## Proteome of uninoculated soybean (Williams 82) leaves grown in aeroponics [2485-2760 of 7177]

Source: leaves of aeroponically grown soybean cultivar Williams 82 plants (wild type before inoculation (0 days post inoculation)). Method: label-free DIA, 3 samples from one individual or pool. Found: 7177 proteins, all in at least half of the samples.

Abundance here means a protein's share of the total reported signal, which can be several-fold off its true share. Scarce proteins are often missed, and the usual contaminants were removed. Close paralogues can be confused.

- GLYMA_10G263400, Cyclase family protein: 53 ppm
- LOC100783399, Leucine-rich repeat protein: 53 ppm
- LOC100816486, Signal recognition particle subunit SRP68: 53 ppm
- LOC100801507, hydroxymethylglutaryl-CoA lyase: 53 ppm
- GLYMA_09G102400, Bet v I/Major latex protein domain-containing protein: 53 ppm
- GLYMA_20G161200, Short-chain dehydrogenase TIC 32, chloroplastic: 53 ppm
- LOC100799217, Uncharacterized protein: 53 ppm
- GLYMA_14G050900, GDSL esterase/lipase: 53 ppm
- LOC100793599, UTP-monosaccharide-1-phosphate uridylyltransferase: 53 ppm
- LOC100793194, Adenylyl cyclase-associated protein: 53 ppm
- A0A0R0GCT9, Carboxypeptidase: 53 ppm
- K7M1E0, Uncharacterized protein: 53 ppm
- LOC100805096, Phosphatidylinositol-specific phospholipase C X domain-containing protein: 52 ppm
- LOC100527220, RRM domain-containing protein: 52 ppm
- LOC100780790, MGS-like domain-containing protein: 52 ppm
- LOC100527890, PH domain-containing protein: 52 ppm
- LOC100809071, Enoyl reductase (ER) domain-containing protein: 52 ppm
- A0A0R0GB14, Legumain prodomain domain-containing protein: 52 ppm
- GLYMA_02G241100, UTP--glucose-1-phosphate uridylyltransferase: 52 ppm
- LOC100305576, Omega-hydroxypalmitate O-feruloyl transferase: 52 ppm
- LOC100795029, allantoinase: 52 ppm
- LOC100812897, Activator of Hsp90 ATPase AHSA1-like N-terminal domain-containing protein: 52 ppm
- LOC100784244, MI domain-containing protein: 52 ppm
- LOC100777553, Mitochondrial-processing peptidase subunit beta, mitochondrial: 52 ppm
- LOC100787515, WAT1-related protein: 52 ppm
- LOC100800510, EF-hand domain-containing protein: 52 ppm
- SEOf, Sieve element occlusion f: 52 ppm
- LOC100776807, Eukaryotic translation initiation factor 3 subunit G: 52 ppm
- LOC100814682, Aminotransferase class I/classII domain-containing protein: 52 ppm
- LOC100784075, Uncharacterized protein: 52 ppm
- LOC100810125, Signal recognition particle subunit SRP72: 52 ppm
- LOC100781074, Beta-galactosidase: 52 ppm
- LOC100775943, Ubiquinone biosynthesis protein: 52 ppm
- GLYMA_01G177700, Aminopeptidase P1: 52 ppm
- LOC100809242, Heme-binding protein 2-like: 52 ppm
- GLYMA_16G207800, Extradiol ring-cleavage dioxygenase class III enzyme subunit B domain-containing protein: 52 ppm
- GLYMA_18G220600, NAD-dependent epimerase/dehydratase domain-containing protein: 52 ppm
- LOC100811968, Translin: 52 ppm
- GLYMA_09G019800, Synaptobrevin-related protein: 52 ppm
- LOC100788150, Vesicle-fusing ATPase: 52 ppm
- LOC100787720, Lysine--tRNA ligase: 52 ppm
- LOC100796207, Leucine-rich repeat-containing N-terminal plant-type domain-containing protein: 52 ppm
- LOC100777225, Prokaryotic-type class I peptide chain release factors domain-containing protein: 52 ppm
- LOC100783761, Glycosyltransferase: 52 ppm
- GLYMA_15G080600, THO complex subunit 7A: 52 ppm
- LOC100802658, Peptidase C14 caspase domain-containing protein: 52 ppm
- LOC100794687, UBA domain-containing protein: 52 ppm
- RPS6, 40S ribosomal protein S6: 51 ppm
- LOC100808508, Nitrile-specifier protein 5: 51 ppm
- CAT3, Catalase-3: 51 ppm
- LOC100787034, PCI domain-containing protein: 51 ppm
- LOC100791556, Glycoprotease 2: 51 ppm
- LOC100793645, GDSL esterase/lipase APG: 51 ppm
- LOC100809492, NADP-dependent oxidoreductase domain-containing protein: 51 ppm
- LOC100780417, Complex III subunit 9: 51 ppm
- GLYMA_20G249700, DNA repair RAD52-like protein 2, chloroplastic: 51 ppm
- LOC100807247, DUF3700 domain-containing protein: 51 ppm
- I1JJT2, GOLD domain-containing protein: 51 ppm
- LOC100305979, DNA-directed RNA polymerase subunit: 51 ppm
- LOC100778658, Uncharacterized protein: 51 ppm
- LOC100799569, Uncharacterized protein: 51 ppm
- LOC100813906, Malate synthase: 51 ppm
- LOC100806152, DUF6817 domain-containing protein: 51 ppm
- LOC100803029, Uncharacterized protein: 51 ppm
- LOC100784610, STI1/HOP DP domain-containing protein: 51 ppm
- LOC100812875, glutamine--tRNA ligase: 51 ppm
- LOC100810515, DUF7734 domain-containing protein: 51 ppm
- GLYMA_07G092900, 40S ribosomal protein S7: 51 ppm
- GLYMA_16G008600, Flavonoid 3'-monooxygenase: 51 ppm
- LOC100779210, ACT domain-containing protein: 51 ppm
- LOC100810730, glutamate--tRNA ligase: 51 ppm
- LOC100781400, CBS domain-containing protein: 51 ppm
- LOC100798635, EF-hand domain-containing protein: 51 ppm
- GLYMA_13G075200, Uncharacterized protein: 51 ppm
- LOC100813123, DEK-C domain-containing protein: 51 ppm
- LOC100170756, Uncharacterized protein: 51 ppm
- A0A0R0HFJ3, Carbohydrate kinase FGGY C-terminal domain-containing protein: 51 ppm
- LOC100799288, Uncharacterized protein: 51 ppm
- LOC100785233, G domain-containing protein: 51 ppm
- I1LGY0, Haloacid dehalogenase-like hydrolase domain-containing protein Sgpp: 51 ppm
- LOC100499742, 60S ribosomal protein L31: 51 ppm
- LOC100789061, MACPF domain-containing protein: 51 ppm
- LOC100779712, Glabrous enhancer-binding protein-like DBD domain-containing protein: 51 ppm
- GLYMA_09G269600, NAD-dependent epimerase/dehydratase domain-containing protein: 51 ppm
- GLYMA_10G242600, sulfate adenylyltransferase: 51 ppm
- LOC100785706, UspA domain-containing protein: 51 ppm
- LOC100775893, FAD-binding PCMH-type domain-containing protein: 51 ppm
- GLYMA_05G231900, Aldehyde dehydrogenase domain-containing protein: 51 ppm
- LOC100777447, cysteine--tRNA ligase: 51 ppm
- LOC100786241, Phospholipase D: 51 ppm
- LOC100798782, Protein CDI: 51 ppm
- LOC100801418, Ribokinase: 51 ppm
- GLYMA_17G160400, NADH dehydrogenase [ubiquinone] iron-sulfur protein 4, mitochondrial: 51 ppm
- LOC100811622, Uncharacterized protein: 51 ppm
- LOC100793237, Protein kinase domain-containing protein: 51 ppm
- GLYMA_18G208300, Glycosyltransferase: 50 ppm
- LOC100787941, Uncharacterized protein: 50 ppm
- LOC100808030, DFDF domain-containing protein: 50 ppm
- I1LJW4, Uncharacterized protein: 50 ppm
- A0A0R0FAX6, Homeobox protein knotted-1-like 3: 50 ppm
- A0A0R0KAL0, Calnexin: 50 ppm
- LOC100800451, Lipoxygenase: 50 ppm
- LOC100818840, Tr-type G domain-containing protein: 50 ppm
- LOC100782678, 3-hydroxyisobutyrate dehydrogenase-like 1, mitochondrial: 50 ppm
- LOC100796331, adenylate kinase: 50 ppm
- GLYMA_10G261000, Uncharacterized protein: 50 ppm
- LOC100806543, Sucrose-phosphate synthase: 50 ppm
- LOC100812838, Alpha/beta hydrolase fold-3 domain-containing protein: 50 ppm
- GLYMA_01G028900, ATP citrate synthase: 50 ppm
- LOC100792534, Clu domain-containing protein: 50 ppm
- LOC100499873, SGNH hydrolase-type esterase domain-containing protein: 50 ppm
- GLYMA_18G077900, Disease resistance N-terminal domain-containing protein: 50 ppm
- LOC100782562, N-acetyltransferase domain-containing protein: 50 ppm
- I1MHY4, Transmembrane protein: 50 ppm
- LOC100797070, protein-serine/threonine phosphatase: 50 ppm
- C6SZJ5, FAS1 domain-containing protein: 50 ppm
- GLYMA_13G277200, dTMP kinase: 50 ppm
- LOC100776260, NAD-dependent epimerase/dehydratase domain-containing protein: 50 ppm
- LOC100793015, Cyanobacterial aminoacyl-tRNA synthetase CAAD domain-containing protein: 50 ppm
- GLYMA_18G091900, Uncharacterized protein: 50 ppm
- A0A0R0HWX9, Uncharacterized protein: 50 ppm
- Pti1a, Pti1 kinase-like protein: 50 ppm
- LOC100781897, Mitochondrial Rho GTPase: 50 ppm
- LOC100788948, Pre-mRNA processing factor 4 (PRP4)-like domain-containing protein: 50 ppm
- A0A0R0JIF5, Peroxidase: 50 ppm
- LOC100816107, Small nuclear ribonucleoprotein E: 50 ppm
- GLYMA_20G180300, Dolichyl-diphosphooligosaccharide--protein glycosyltransferase subunit 1: 50 ppm
- LOC100795726, Tyrosine--tRNA ligase: 50 ppm
- GLYMA_05G008100, NADH-cytochrome b5 reductase: 50 ppm
- I1L1N3, Uncharacterized protein: 50 ppm
- DIM1, Thioredoxin-like protein YLS8: 50 ppm
- GLYMA_13G231300, Uncharacterized protein: 50 ppm
- LOC100792647, Uncharacterized protein: 50 ppm
- I1LHR1, RRM domain-containing protein: 50 ppm
- LOC100305672, OBG-type G domain-containing protein: 50 ppm
- LOC100811704, Phosphoglycerate mutase family protein: 49 ppm
- GLYMA_16G204100, Clp R domain-containing protein: 49 ppm
- LOC100778966, dynamin GTPase: 49 ppm
- A0A0R0EJ71, Nucleotidyl transferase domain-containing protein: 49 ppm
- LOC100820063, Uncharacterized protein: 49 ppm
- LOC100790069, Electron transfer flavoprotein subunit beta: 49 ppm
- K7LI85, Amine oxidase: 49 ppm
- LOC100786132, RRM domain-containing protein: 49 ppm
- LOC100791779, Cytochrome b5 heme-binding domain-containing protein: 49 ppm
- LOC100804713, Scaffold protein Nfu/NifU N-terminal domain-containing protein: 49 ppm
- C6T0W7, CXXC motif containing zinc binding protein: 49 ppm
- A0A0R0J299, Protein TRIGALACTOSYLDIACYLGLYCEROL 4, chloroplastic: 49 ppm
- LOC100820475, Uncharacterized protein: 49 ppm
- LOC100806361, Uncharacterized protein: 49 ppm
- LOC100811995, Uncharacterized protein: 49 ppm
- GLYMA_09G004700, Aminomethyltransferase: 49 ppm
- I1LI55, DNA-directed RNA polymerase subunit: 49 ppm
- C6SYP6, 30S ribosomal protein 3, chloroplastic: 49 ppm
- LOC100819271, TBCC domain-containing protein 1: 49 ppm
- LOC100810626, Neutral ceramidase: 49 ppm
- I1KNH4, Pyrophosphate--fructose 6-phosphate 1-phosphotransferase subunit beta: 49 ppm
- LOC100798355, AAA+ ATPase domain-containing protein: 49 ppm
- A0A0R0F2V7, BEACH-type PH domain-containing protein: 49 ppm
- PR1-7, SCP domain-containing protein: 49 ppm
- LOC100815138, HotDog ACOT-type domain-containing protein: 49 ppm
- A0A0R0KJN8, Fungal lipase-like domain-containing protein: 49 ppm
- LOC100799791, AT-hook motif nuclear-localized protein: 49 ppm
- LOC100809066, Ubiquitin receptor RAD23: 49 ppm
- LOC100812604, indole-3-acetaldehyde oxidase: 49 ppm
- GLYMA_06G224500, Photosystem I P700 chlorophyll a apoprotein A1: 49 ppm
- K7N4J3, Peptidoglycan binding-like domain-containing protein: 49 ppm
- GLYMA_07G046000, Pectinesterase inhibitor domain-containing protein: 49 ppm
- A0A0R0HVN7, Uncharacterized protein: 49 ppm
- I1MM91, peptidylprolyl isomerase: 49 ppm
- C6ZJZ1, Glycosyltransferase: 49 ppm
- LOC100792363, Uncharacterized protein: 49 ppm
- GLYMA_10G191400, RRM domain-containing protein: 49 ppm
- GLYMA_17G099600, AB hydrolase-1 domain-containing protein: 49 ppm
- LOC100792085, PABS domain-containing protein: 49 ppm
- I1MX47, Chorismate mutase: 49 ppm
- GLYMA_05G171400, DNA damage-binding protein 1: 49 ppm
- FWL5, Uncharacterized protein: 49 ppm
- LOC100818394, Long-chain-fatty-acid--CoA ligase: 49 ppm
- LOC100781998, DUF7894 domain-containing protein: 49 ppm
- I1M8M1, SCP2 domain-containing protein: 49 ppm
- LOC100804658, mannosyl-glycoprotein endo-beta-N-acetylglucosaminidase: 49 ppm
- GLYMA_07G129700, Uncharacterized protein: 49 ppm
- LOC100799701, J domain-containing protein: 49 ppm
- LOC100800526, Anthranilate phosphoribosyltransferase: 48 ppm
- GLYMA_09G095500, Uncharacterized protein: 48 ppm
- LOC100811937, Subtilisin-like protease: 48 ppm
- LOC100788844, beta-fructofuranosidase: 48 ppm
- LOC100786069, Clp R domain-containing protein: 48 ppm
- LOC100789856, TOG domain-containing protein: 48 ppm
- LOC100786800, FAD-binding PCMH-type domain-containing protein: 48 ppm
- I1LTA4, EF1Bgamma class glutathione S-transferase: 48 ppm
- GLYMA_04G012400, UspA domain-containing protein: 48 ppm
- LOC100787558, Sulfite oxidase: 48 ppm
- LOC100811288, pyridoxal kinase: 48 ppm
- GLYMA_12G027300, Enoyl-ACP reductase: 48 ppm
- A0A0R0EA47, J domain-containing protein: 48 ppm
- LOC100792682, Uncharacterized protein: 48 ppm
- C6TI82, Methyltransferase: 48 ppm
- GLYMA_13G027800, ubiquitinyl hydrolase 1: 48 ppm
- LOC100778800, Peptidase M50 domain-containing protein: 48 ppm
- LOC100784845, 1-deoxy-D-xylulose-5-phosphate reductoisomerase: 48 ppm
- LOC100816810, 6-phosphogluconate dehydrogenase NADP-binding domain-containing protein: 48 ppm
- LOC100804044, 4-coumarate--CoA ligase-like 9: 48 ppm
- LOC100777707, AB hydrolase-1 domain-containing protein: 48 ppm
- LOC100780695, 3'(2'),5'-bisphosphate nucleotidase: 48 ppm
- LOC100787659, PPM-type phosphatase domain-containing protein: 48 ppm
- GLYMA_19G258500, Cytochrome b5 heme-binding domain-containing protein: 48 ppm
- LOC100815886, TIP41-like protein: 48 ppm
- LOC100780421, Ubiquitin-like domain-containing protein: 48 ppm
- LOC100802221, Rubisco LSMT substrate-binding domain-containing protein: 48 ppm
- LOC100810053, UspA domain-containing protein: 48 ppm
- LOC100792911, Manganese-dependent ADP-ribose/CDP-alcohol diphosphatase: 48 ppm
- LOC100778436, RNA helicase: 48 ppm
- LOC100775519, Ferredoxin--nitrite reductase, chloroplastic: 48 ppm
- LOC100812377, phosphoribosylaminoimidazole carboxylase: 48 ppm
- LOC100526934, Protein CHLORORESPIRATORY REDUCTION 6, chloroplastic: 48 ppm
- GLYMA_07G258600, Sugar phosphate transporter domain-containing protein: 48 ppm
- LOC100804477, Lysosomal beta A mannosidase: 48 ppm
- I1N7P3, Ribulose-phosphate 3-epimerase: 48 ppm
- GLYMA_04G176400, Glucose/Sorbosone dehydrogenase domain-containing protein: 48 ppm
- LOC100790595, aspartyl aminopeptidase: 48 ppm
- LOC100779306, Oxalate--CoA ligase: 48 ppm
- FLBR, Leghemoglobin reductase: 48 ppm
- LOC100777567, Uncharacterized protein: 48 ppm
- LOC100801231, Pectinesterase: 48 ppm
- LOC100305477, V-type proton ATPase subunit G: 48 ppm
- LOC100815413, Subtilisin-like protease: 48 ppm
- LOC100779711, Eukaryotic translation initiation factor 3 subunit B: 48 ppm
- C6TNZ7, Uncharacterized protein: 48 ppm
- A0A0R0G0X8, RRM domain-containing protein: 47 ppm
- LOC100805018, palmitoyl-CoA hydrolase: 47 ppm
- LOC100305537, Pectinesterase inhibitor domain-containing protein: 47 ppm
- Rsdv1-like, Rsdv1 resistance like protein: 47 ppm
- LOC100500474, UBC core domain-containing protein: 47 ppm
- LOC100812067, Methyltransferase type 11 domain-containing protein: 47 ppm
- LOC100813307, Vacuolar protein sorting-associated protein 26A: 47 ppm
- LOC100783973, Eukaryotic translation initiation factor 3 subunit J: 47 ppm
- GLYMA_19G156900, Chalcone isomerase domain-containing protein: 47 ppm
- TUBG2, Tubulin gamma chain: 47 ppm
- DHPS1, 4-hydroxy-tetrahydrodipicolinate synthase, chloroplastic: 47 ppm
- LOC100784791, K Homology domain-containing protein: 47 ppm
- LOC100775473, AB hydrolase-1 domain-containing protein: 47 ppm
- GLYMA_13G002500, ABC transporter domain-containing protein: 47 ppm
- I1L006, MO25-like protein At5g47540: 47 ppm
- LOC100814459, Uncharacterized protein: 47 ppm
- I1JKL8, DUF1499 domain-containing protein: 47 ppm
- C6TI23, PHD finger protein ALFIN-LIKE: 47 ppm
- LOC100786164, PH domain-containing protein: 47 ppm
- LOC100804036, Beta-galactosidase: 47 ppm
- LOC100794663, NADH:ubiquinone reductase (non-electrogenic): 47 ppm
- GSTU58, glutathione transferase: 47 ppm
- LOC100814531, Purple acid phosphatase: 47 ppm
- I1N0I7, t-SNARE coiled-coil homology domain-containing protein: 47 ppm
- G0Z354, Violaxanthin de-epoxidase 1: 47 ppm
- LOC100526873, NADH dehydrogenase [ubiquinone] iron-sulfur protein 4, mitochondrial: 47 ppm
- LOC100792380, Mce/MlaD domain-containing protein: 47 ppm
- LOC100801473, Alpha/beta hydrolase fold-3 domain-containing protein: 47 ppm
- LOC100785222, Tr-type G domain-containing protein: 46 ppm
- LOC100779857, Acyl-activating enzyme 5, peroxisomal: 46 ppm
- LOC100801168, Cyclase: 46 ppm
- LOC100790110, Isopropylmalate dehydrogenase-like domain-containing protein: 46 ppm
- LOC100816312, Methyltransferase PMT26: 46 ppm
- GT4, Glycosyltransferase: 46 ppm
- LOC100777060, leucine--tRNA ligase: 46 ppm
- GLYMA_05G214200, V-type proton ATPase subunit E: 46 ppm
- LOC100818114, Matrin-type domain-containing protein: 46 ppm
- A0A0R4J3D2, Sm domain-containing protein: 46 ppm
- LOC100784101, Large ribosomal subunit protein uL6 N-terminal domain-containing protein: 46 ppm
- LOC100781659, indole-3-acetaldehyde oxidase: 46 ppm
- LOC100788470, Carbamoyl-phosphate synthase small subunit N-terminal domain-containing protein: 46 ppm
- LOC100780644, Pyruvate kinase: 46 ppm
- GLYMA_08G160500, Isocitrate dehydrogenase: 46 ppm
- LOC100819703, Uncharacterized protein: 46 ppm
- I1JQV8, S-adenosylmethionine synthase: 46 ppm
- LOC100778103, Peptidase C1A papain C-terminal domain-containing protein: 46 ppm
- LOC100808288, Multiple organellar RNA editing factor 8, chloroplastic/mitochondrial: 46 ppm